**Proteome changes with Torin1 in rat RCS chondrosarcoma cells lacking all three FAM134 ER-phagy receptors**

RCS rat chondrosarcoma cells in which Fam134a, Fam134b and Fam134c were all knocked out were treated with Torin1 or left untreated. The FAM134 proteins are ER-membrane receptors that bind LC3 and deliver endoplasmic reticulum fragments to autophagosomes. Torin1 is an ATP-competitive mTOR inhibitor that induces autophagy. Whole-cell proteomes were measured label-free.

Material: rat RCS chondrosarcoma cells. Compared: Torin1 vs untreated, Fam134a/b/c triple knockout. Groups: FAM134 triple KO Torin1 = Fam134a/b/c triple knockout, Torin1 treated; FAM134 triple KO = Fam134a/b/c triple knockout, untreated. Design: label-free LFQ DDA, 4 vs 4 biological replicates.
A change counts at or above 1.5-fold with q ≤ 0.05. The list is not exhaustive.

Of 3021 proteins compared, 23 were higher and 55 lower in “FAM134 triple KO Torin1” than in “FAM134 triple KO”.

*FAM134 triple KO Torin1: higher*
Irs1: 2.2x, 4/4 agree, q=0.0004; Sun2: 2.1x, 4/4 agree, q=0.004; Tpp1: 2x, 4/4 agree, q=0.02; Cd9: 1.9x, 4/4 agree, q=0.02; Gpnmb: 1.8x, 4/4 agree, q=0.02; A0A0G2K8X3: 1.7x, 4/4 agree, q=0.04; Capn6: 1.7x, 4/4 agree, q=0.0006; Cycs: 1.7x, 4/4 agree, q=0.006; Hist1h2bl: 1.7x, 4/4 agree, q=0.04; Scarb2: 1.7x, 4/4 agree, q=0.01; Vim: 1.6x, 4/4 agree, q=0.01; Mat2b: 1.6x, 4/4 agree, q=0.04; H1-0: 1.6x, 4/4 agree, q=0.01; Skic8: 1.6x, 4/4 agree, q=0.01; Sox9: 1.6x, 4/4 agree, q=0.05; Bckdhb: 1.6x, 4/4 agree, q=0.02; H1f2: 1.6x, 4/4 agree, q=0.0006; Vdac2: 1.5x, 4/4 agree, q=0.02; Sgsh: 1.5x, 4/4 agree, q=0.04; Uqcrfs1: 1.5x, 4/4 agree, q=0.04.
Gar1: 1.5x, 4/4 agree, q=0.04; Fbl: 1.5x, 4/4 agree, q=0.03; Bckdha: 1.5x, 4/4 agree, q=0.02.

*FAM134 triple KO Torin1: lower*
Rrm2: 5.1x, 4/4 agree, q=0.0006; Gnpat: 2.5x, 4/4 agree, q=0.003; Llph: 2.4x, 4/4 agree, q=0.01; Uck2: 2.4x, 4/4 agree, q=0.001; Mgp: 2.4x, 4/4 agree, q=0.008; Myh9: 2.1x, 4/4 agree, q=0.001; Edf1: 2.1x, 4/4 agree, q=0.004; Uhrf1: 2.1x, 4/4 agree, q=0.0006; Mat2a: 2x, 4/4 agree, q=0.003; Ssna1: 2x, 4/4 agree, q=0.03; Hsd17b4: 1.9x, 4/4 agree, q=0.02; Csde1: 1.9x, 4/4 agree, q=0.001; Morf4l1: 1.9x, 4/4 agree, q=0.02; Far1: 1.9x, 4/4 agree, q=0.02; Hgh1: 1.9x, 4/4 agree, q=0.005; Acox1: 1.8x, 4/4 agree, q=0.01; Map4k4: 1.8x, 4/4 agree, q=0.02; Pcm1: 1.8x, 4/4 agree, q=0.001; Pgam1: 1.8x, 4/4 agree, q=0.02; Ints7: 1.8x, 4/4 agree, q=0.03; Dohh: 1.8x, 4/4 agree, q=0.05; Ckap5: 1.7x, 4/4 agree, q=0.01; Arpp19: 1.7x, 4/4 agree, q=0.04; Tmem263: 1.7x, 4/4 agree, q=0.04; Dnaja1: 1.7x, 4/4 agree, q=0.001; Abcd3: 1.7x, 4/4 agree, q=0.05; Pfdn5: 1.7x, 4/4 agree, q=0.04; Kpna2: 1.7x, 4/4 agree, q=0.001; Klhl13: 1.7x, 4/4 agree, q=0.02.
Aamp: 1.7x, 4/4 agree, q=0.004; Cdk4: 1.7x, 4/4 agree, q=0.01; Vps28: 1.7x, 4/4 agree, q=0.03; Heatr3: 1.7x, 4/4 agree, q=0.03; Agps: 1.6x, 3/3 agree, q=0.04; Caprin1: 1.6x, 4/4 agree, q=0.02; Usp10: 1.6x, 4/4 agree, q=0.04; Tacc1: 1.6x, 4/4 agree, q=0.04; Ckap2: 1.6x, 4/4 agree, q=0.005; Ndufa4: 1.6x, 4/4 agree, q=0.006; Abcf2: 1.6x, 4/4 agree, q=0.001; G3bp2: 1.6x, 4/4 agree, q=0.008; Ascc2: 1.6x, 3/3 agree, q=0.04; Ppp2ca: 1.6x, 4/4 agree, q=0.04; Myl6: 1.6x, 4/4 agree, q=0.01; Eif4g1: 1.6x, 4/4 agree, q=0.001; Tyms: 1.6x, 4/4 agree, q=0.03; Exoc4: 1.6x, 4/4 agree, q=0.02; Arhgef7: 1.6x, 4/4 agree, q=0.04; Cox5b: 1.5x, 4/4 agree, q=0.05; Inppl1: 1.5x, 4/4 agree, q=0.02; Prkca: 1.5x, 4/4 agree, q=0.04; Dnajb1: 1.5x, 4/4 agree, q=0.04; Ubl4a: 1.5x, 4/4 agree, q=0.02; Clec11a: 1.5x, 4/4 agree, q=0.01.

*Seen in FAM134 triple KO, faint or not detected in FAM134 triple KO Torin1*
Nisch: 4/4 replicates.

Rrm2 shows the largest decrease, together with other proliferation-linked proteins such as Uck2 and Uhrf1, and the peroxisomal enzymes Gnpat, Far1, Hsd17b4 and Acox1. Irs1, Sun2, the tetraspanin Cd9 and lysosomal proteins such as Tpp1 and Scarb2 increase. Linker histone H1.0 also rises.